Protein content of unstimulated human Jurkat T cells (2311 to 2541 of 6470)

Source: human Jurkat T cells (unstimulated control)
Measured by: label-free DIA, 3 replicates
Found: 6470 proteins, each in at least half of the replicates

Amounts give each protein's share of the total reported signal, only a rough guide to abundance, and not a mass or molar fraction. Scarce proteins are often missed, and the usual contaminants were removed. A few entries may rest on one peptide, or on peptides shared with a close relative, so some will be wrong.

2311. INTS13, Integrator complex subunit 13  46 ppm
2312. FAHD2A, Oxaloacetate tautomerase FAHD2A, mitochondrial  46 ppm
2313. DPF2, Zinc finger protein ubi-d4  46 ppm
2314. NPTN, Neuroplastin  46 ppm
2315. PACSIN2, Protein kinase C and casein kinase substrate in neurons protein 2  46 ppm
2316. DEF6, Differentially expressed in FDCP 6 homolog  46 ppm
2317. B2M, Beta-2-microglobulin  46 ppm
2318. SAP30BP, SAP30-binding protein  46 ppm
2319. ATXN7L3B, Ataxin-7-like protein 3B  46 ppm
2320. ITGB1, Integrin beta-1  46 ppm
2321. SLC25A22, Mitochondrial glutamate carrier 1  46 ppm
2322. SEPHS1, Selenide, water dikinase 1  46 ppm
2323. GPHN, Gephyrin  46 ppm
2324. KCTD12, BTB/POZ domain-containing protein KCTD12  46 ppm
2325. MRPL14, Large ribosomal subunit protein uL14m  46 ppm
2326. NME7, Nucleoside diphosphate kinase homolog 7  46 ppm
2327. STAMBPL1, AMSH-like protease  45 ppm
2328. NEK9, Serine/threonine-protein kinase Nek9  45 ppm
2329. GATD3, Glutamine amidotransferase-like class 1 domain-containing protein 3, mitochondrial  45 ppm
2330. DBR1, Lariat debranching enzyme  45 ppm
2331. LZTFL1, Leucine zipper transcription factor-like protein 1  45 ppm
2332. TAMM41, Phosphatidate cytidylyltransferase, mitochondrial  45 ppm
2333. LGALS3BP, Galectin-3-binding protein  45 ppm
2334. CBX8, Chromobox protein homolog 8  45 ppm
2335. LIN7B/LIN7C, Protein lin-7 homolog B  45 ppm
2336. TPX2, Targeting protein for Xklp2  45 ppm
2337. NELFE, Negative elongation factor E  45 ppm
2338. CA8, Carbonic anhydrase-related protein  45 ppm
2339. MRPS7, Small ribosomal subunit protein uS7m  45 ppm
2340. UGP2, UTP--glucose-1-phosphate uridylyltransferase  45 ppm
2341. CDS2, Phosphatidate cytidylyltransferase 2  45 ppm
2342. RBM15, RNA-binding protein 15  45 ppm
2343. AKR1A1, Aldo-keto reductase family 1 member A1  45 ppm
2344. DDX54, ATP-dependent RNA helicase DDX54  45 ppm
2345. BNIP1, Vesicle transport protein SEC20  45 ppm
2346. QNG1, Queuosine 5'-phosphate N-glycosylase/hydrolase  45 ppm
2347. MRI1, Methylthioribose-1-phosphate isomerase  45 ppm
2348. MTA3, Metastasis-associated protein MTA3  45 ppm
2349. DDX56, Probable ATP-dependent RNA helicase DDX56  45 ppm
2350. PRPF38B, Pre-mRNA-splicing factor 38B  45 ppm
2351. VPS13C, Intermembrane lipid transfer protein VPS13C  45 ppm
2352. WDR74, WD repeat-containing protein 74  45 ppm
2353. CUL2, Cullin-2  45 ppm
2354. CCDC134, Coiled-coil domain-containing protein 134  45 ppm
2355. KIAA1143, Uncharacterized protein KIAA1143  45 ppm
2356. WDR18, WD repeat-containing protein 18  45 ppm
2357. DCTPP1, dCTP pyrophosphatase 1  45 ppm
2358. ALKBH5, RNA demethylase ALKBH5  45 ppm
2359. MED30, Mediator of RNA polymerase II transcription subunit 30  45 ppm
2360. STAT1, Signal transducer and activator of transcription 1-alpha/beta  45 ppm
2361. NOC3L, Nucleolar complex protein 3 homolog  45 ppm
2362. RFC1, Replication factor C subunit 1  45 ppm
2363. WDR33, pre-mRNA 3' end processing protein WDR33  45 ppm
2364. MEN1, Menin  45 ppm
2365. OAT, Ornithine aminotransferase, mitochondrial  45 ppm
2366. C1orf52, UPF0690 protein C1orf52  45 ppm
2367. MBD2, Methyl-CpG-binding domain protein 2  45 ppm
2368. MMUT, Methylmalonyl-CoA mutase, mitochondrial  45 ppm
2369. DNAJB6, DnaJ homolog subfamily B member 6  45 ppm
2370. FNTA, Protein farnesyltransferase/geranylgeranyltransferase type-1 subunit alpha  45 ppm
2371. NDUFA13, NADH dehydrogenase [ubiquinone] 1 alpha subcomplex subunit 13  44 ppm
2372. POLDIP2, Polymerase delta-interacting protein 2  44 ppm
2373. PFKL, ATP-dependent 6-phosphofructokinase, liver type  44 ppm
2374. SYNE2, Nesprin-2  44 ppm
2375. RAMAC, RNA guanine-N7 methyltransferase activating subunit  44 ppm
2376. LIMA1, LIM domain and actin-binding protein 1  44 ppm
2377. MRPS17, Small ribosomal subunit protein uS17m  44 ppm
2378. KMT2D, Histone-lysine N-methyltransferase 2D  44 ppm
2379. SLC4A1AP, Kanadaptin  44 ppm
2380. IGSF8, Immunoglobulin superfamily member 8  44 ppm
2381. MRPS35, Small ribosomal subunit protein mS35  44 ppm
2382. RBBP9, Serine hydrolase RBBP9  44 ppm
2383. PLS1, Plastin-1  44 ppm
2384. SYMPK, Symplekin  44 ppm
2385. SMIM20, Small integral membrane protein 20  44 ppm
2386. SORT1, Sortilin  44 ppm
2387. SLTM, SAFB-like transcription modulator  44 ppm
2388. MPHOSPH10, U3 small nucleolar ribonucleoprotein protein MPP10  44 ppm
2389. STAT5B, Signal transducer and activator of transcription 5B  44 ppm
2390. PPP2R5D, Serine/threonine-protein phosphatase 2A 56 kDa regulatory subunit delta isoform  44 ppm
2391. EMC4, ER membrane protein complex subunit 4  44 ppm
2392. YTHDC1, YTH domain-containing protein 1  44 ppm
2393. PTRHD1, Putative peptidyl-tRNA hydrolase PTRHD1  44 ppm
2394. ITPR2/ITPR1, Inositol 1,4,5-trisphosphate-gated calcium channel ITPR2  44 ppm
2395. LTV1, Protein LTV1 homolog  44 ppm
2396. ARL1, ADP-ribosylation factor-like protein 1  44 ppm
2397. SNX15, Sorting nexin-15  44 ppm
2398. MRPS33, Small ribosomal subunit protein mS33  44 ppm
2399. VMA12, Vacuolar ATPase assembly protein VMA12  44 ppm
2400. ARIH1, E3 ubiquitin-protein ligase ARIH1  44 ppm
2401. MRPL50, Large ribosomal subunit protein mL50  44 ppm
2402. SF1, Splicing factor 1  44 ppm
2403. TMUB1, Transmembrane and ubiquitin-like domain-containing protein 1  44 ppm
2404. PPIE, Peptidyl-prolyl cis-trans isomerase E  44 ppm
2405. ZFAND1, AN1-type zinc finger protein 1  44 ppm
2406. CRTAP, Cartilage-associated protein  44 ppm
2407. PKN1/PKN2, Serine/threonine-protein kinase N1  44 ppm
2408. NDUFA5, NADH dehydrogenase [ubiquinone] 1 alpha subcomplex subunit 5  44 ppm
2409. GAMT, Guanidinoacetate N-methyltransferase  44 ppm
2410. ZMYM3/ZMYM4, Zinc finger MYM-type protein 3  44 ppm
2411. HBS1L, HBS1-like protein  44 ppm
2412. PI4K2A, Phosphatidylinositol 4-kinase type 2-alpha  44 ppm
2413. PHKA2, Phosphorylase b kinase regulatory subunit alpha, liver isoform  44 ppm
2414. TACO1, Translational activator of cytochrome c oxidase 1  44 ppm
2415. NDRG3, Protein NDRG3  43 ppm
2416. ACSL3, Fatty acid CoA ligase Acsl3  43 ppm
2417. RP2, Protein XRP2  43 ppm
2418. MAGED2, Melanoma-associated antigen D2  43 ppm
2419. MRPS11, Small ribosomal subunit protein uS11m  43 ppm
2420. VAV3, Guanine nucleotide exchange factor VAV3  43 ppm
2421. CDCA8, Borealin  43 ppm
2422. RBPJ, Recombining binding protein suppressor of hairless  43 ppm
2423. SNX17, Sorting nexin-17  43 ppm
2424. ACTR10, Actin-related protein 10  43 ppm
2425. CENPF, Centromere protein F  43 ppm
2426. PIK3C3, Phosphatidylinositol 3-kinase catalytic subunit type 3  43 ppm
2427. MRPS26, Small ribosomal subunit protein mS26  43 ppm
2428. HS2ST1, Heparan sulfate 2-O-sulfotransferase 1  43 ppm
2429. NT5C, 5'(3')-deoxyribonucleotidase, cytosolic type  43 ppm
2430. PRC1, Protein regulator of cytokinesis 1  43 ppm
2431. ZNF462, Zinc finger protein 462  43 ppm
2432. SUN2, SUN domain-containing protein 2  43 ppm
2433. PAXX, Protein PAXX  43 ppm
2434. IPO11, Importin-11  43 ppm
2435. CSNK1A1, Casein kinase I isoform alpha  43 ppm
2436. ERAP2, Endoplasmic reticulum aminopeptidase 2  43 ppm
2437. BOLA1, BolA-like protein 1  43 ppm
2438. GMPPB, Mannose-1-phosphate guanylyltransferase catalytic subunit beta  43 ppm
2439. MRPL38, Large ribosomal subunit protein mL38  43 ppm
2440. SEPTIN5, Septin-5  43 ppm
2441. PPP1R8, Nuclear inhibitor of protein phosphatase 1  43 ppm
2442. PYCR2, Pyrroline-5-carboxylate reductase 2  43 ppm
2443. MDN1, Midasin  43 ppm
2444. RABL3, Rab-like protein 3  43 ppm
2445. MZT2B, Mitotic-spindle organizing protein 2B  43 ppm
2446. TRBV12-4/TRBV12-3, T cell receptor beta variable 12-4  43 ppm
2447. PALS2, Protein PALS2  43 ppm
2448. DNAJC19, Mitochondrial import inner membrane translocase subunit TIM14  43 ppm
2449. PYM1, Partner of Y14 and mago  43 ppm
2450. MRPL11, Large ribosomal subunit protein uL11m  43 ppm
2451. MRPS30, Large ribosomal subunit protein mL65  43 ppm
2452. ACACA, Acetyl-CoA carboxylase 1  43 ppm
2453. ATP1A3, Sodium/potassium-transporting ATPase subunit alpha-3  42 ppm
2454. MRPL43, Large ribosomal subunit protein mL43  42 ppm
2455. GON7, EKC/KEOPS complex subunit GON7  42 ppm
2456. MMTAG2, Multiple myeloma tumor-associated protein 2  42 ppm
2457. PPP1R7, Protein phosphatase 1 regulatory subunit 7  42 ppm
2458. DDX20, Probable ATP-dependent RNA helicase DDX20  42 ppm
2459. CPPED1, Serine/threonine-protein phosphatase CPPED1  42 ppm
2460. IQGAP2, Ras GTPase-activating-like protein IQGAP2  42 ppm
2461. TMX4, Thioredoxin-related transmembrane protein 4  42 ppm
2462. UNC45A, Protein unc-45 homolog A  42 ppm
2463. HOOK3, Protein Hook homolog 3  42 ppm
2464. DCAF13, DDB1- and CUL4-associated factor 13  42 ppm
2465. NDUFAF3, NADH dehydrogenase [ubiquinone] 1 alpha subcomplex assembly factor 3  42 ppm
2466. SEC23B, Protein transport protein Sec23B  42 ppm
2467. C5orf22, UPF0489 protein C5orf22  42 ppm
2468. FIBP, Acidic fibroblast growth factor intracellular-binding protein  42 ppm
2469. GRK3, G protein-coupled receptor kinase 3  42 ppm
2470. PPP1R12A, Protein phosphatase 1 regulatory subunit 12A  42 ppm
2471. GSPT2, Eukaryotic peptide chain release factor GTP-binding subunit ERF3B  42 ppm
2472. CHMP2A, Charged multivesicular body protein 2a  42 ppm
2473. PUS1, Pseudouridylate synthase 1 homolog  42 ppm
2474. LYPLAL1, Lysophospholipase-like protein 1  42 ppm
2475. TRIM21, E3 ubiquitin-protein ligase TRIM21  42 ppm
2476. RBM6/RBM10, RNA-binding protein 6  42 ppm
2477. HSDL2, Hydroxysteroid dehydrogenase-like protein 2  42 ppm
2478. ARF6, ADP-ribosylation factor 6  42 ppm
2479. QKI, KH domain-containing RNA-binding protein QKI  42 ppm
2480. ACADSB, Short/branched chain specific acyl-CoA dehydrogenase, mitochondrial  42 ppm
2481. THUMPD3, tRNA (guanine(6)-N(2))-methyltransferase THUMP3  42 ppm
2482. PARN, Poly(A)-specific ribonuclease PARN  42 ppm
2483. RANBP3, Ran-binding protein 3  42 ppm
2484. HLA-C, HLA class I histocompatibility antigen, C alpha chain  42 ppm
2485. SLX9, Ribosome biogenesis protein SLX9 homolog  42 ppm
2486. RO60, RNA-binding protein RO60  42 ppm
2487. DSCC1, Sister chromatid cohesion protein DCC1  42 ppm
2488. PTPN1, Tyrosine-protein phosphatase non-receptor type 1  42 ppm
2489. GCAT, 2-amino-3-ketobutyrate coenzyme A ligase, mitochondrial  42 ppm
2490. TDRKH, Tudor and KH domain-containing protein  42 ppm
2491. THEMIS, Protein THEMIS  42 ppm
2492. METTL5, rRNA N(6)-adenosine-methyltransferase METTL5  42 ppm
2493. LCMT1, Leucine carboxyl methyltransferase 1  42 ppm
2494. UGDH, UDP-glucose 6-dehydrogenase  41 ppm
2495. WDR3, WD repeat-containing protein 3  41 ppm
2496. NDUFAF4, NADH dehydrogenase [ubiquinone] 1 alpha subcomplex assembly factor 4  41 ppm
2497. PC, Pyruvate carboxylase, mitochondrial  41 ppm
2498. SUZ12, Polycomb protein SUZ12  41 ppm
2499. TOE1, Target of EGR1 protein 1  41 ppm
2500. BROX, BRO1 domain-containing protein BROX  41 ppm
2501. MRFAP1, MORF4 family-associated protein 1  41 ppm
2502. NANP, N-acylneuraminate-9-phosphatase  41 ppm
2503. AAK1, AP2-associated protein kinase 1  41 ppm
2504. TOR1B, Torsin-1B  41 ppm
2505. PEF1, Peflin  41 ppm
2506. SEC11C, Signal peptidase complex catalytic subunit SEC11C  41 ppm
2507. SMYD3, Histone-lysine N-methyltransferase SMYD3  41 ppm
2508. HIKESHI, Protein Hikeshi  41 ppm
2509. AGL, Glycogen debranching enzyme  41 ppm
2510. TBC1D5, TBC1 domain family member 5  41 ppm
2511. DMAP1, DNA methyltransferase 1-associated protein 1  41 ppm
2512. GSN, Gelsolin  41 ppm
2513. TAP2/ABCB10/ABCB8, Antigen peptide transporter 2  41 ppm
2514. CHAF1B, Chromatin assembly factor 1 subunit B  41 ppm
2515. AARS2, Alanine--tRNA ligase, mitochondrial  41 ppm
2516. RRS1, Ribosome biogenesis regulatory protein homolog  41 ppm
2517. SUGP1, SURP and G-patch domain-containing protein 1  41 ppm
2518. MYO1B, Unconventional myosin-Ib  41 ppm
2519. SARS2, Serine--tRNA ligase, mitochondrial  41 ppm
2520. MKRN2, E3 ubiquitin-protein ligase makorin-2  41 ppm
2521. ARL6IP1, ADP-ribosylation factor-like protein 6-interacting protein 1  41 ppm
2522. RPAP3, RNA polymerase II-associated protein 3  41 ppm
2523. MRPL45, Large ribosomal subunit protein mL45  41 ppm
2524. IRGQ, Immunity-related GTPase family Q protein  41 ppm
2525. UBA5, Ubiquitin-like modifier-activating enzyme 5  41 ppm
2526. STK4/STK3, Serine/threonine-protein kinase 4  41 ppm
2527. MNAT1, CDK-activating kinase assembly factor MAT1  41 ppm
2528. NDRG2, Protein NDRG2  41 ppm
2529. GLIPR2, Golgi-associated plant pathogenesis-related protein 1  41 ppm
2530. INPP4A, Inositol polyphosphate-4-phosphatase type I A  40 ppm
2531. XIAP, E3 ubiquitin-protein ligase XIAP  40 ppm
2532. NXT2/NXT1, NTF2-related export protein 2  40 ppm
2533. PTPN2, Tyrosine-protein phosphatase non-receptor type 2  40 ppm
2534. XPNPEP3, Xaa-Pro aminopeptidase 3  40 ppm
2535. ARFGAP2, ADP-ribosylation factor GTPase-activating protein 2  40 ppm
2536. STAMBP, STAM-binding protein  40 ppm
2537. ITGB6, Integrin beta-6  40 ppm
2538. BABAM2, BRISC and BRCA1-A complex member 2  40 ppm
2539. TDP2, Tyrosyl-DNA phosphodiesterase 2  40 ppm
2540. ZYX, Zyxin  40 ppm
2541. EXOC3, Exocyst complex component 3  40 ppm